TM9SF4 (Transmembrane 9 superfamily member), Gallus gallus [F1NVX7]

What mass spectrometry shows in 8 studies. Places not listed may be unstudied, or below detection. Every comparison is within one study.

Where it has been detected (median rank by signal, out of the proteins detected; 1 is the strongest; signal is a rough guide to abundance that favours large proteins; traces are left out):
- DT40 cells; #1200 of 5100 (2 studies, 940 to 1400)
- chondrogenic micromass culture; #1400 of 5900 (1 study)
- brain; #1600 of 6300 (1 study)
- midbrain; #1700 of 5800 (1 study)
- liver; #1700 of 5300 (1 study)
- bursa of Fabricius (Gallus gallus with Reticuloendotheliosis virus); #3000 of 5600 (1 study)

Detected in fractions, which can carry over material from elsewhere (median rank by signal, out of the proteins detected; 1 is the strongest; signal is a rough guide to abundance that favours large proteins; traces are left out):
- DT40 cells, chromatin; #510 of 5700 (1 study)

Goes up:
- day 15 vs day 1 of chondrogenic culture — chondrogenic micromass cultures from chicken embryonic limb bud chondroprogenitor cells — 2.2-fold (n=3)
- day 6 vs day 1 of chondrogenic culture — chondrogenic micromass cultures from chicken embryonic limb bud chondroprogenitor cells — 2-fold (n=3)

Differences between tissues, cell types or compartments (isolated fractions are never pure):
- migrasomes (collagen) vs cell body — Gallus gallus embryo cells — 4.1-fold higher (n=3)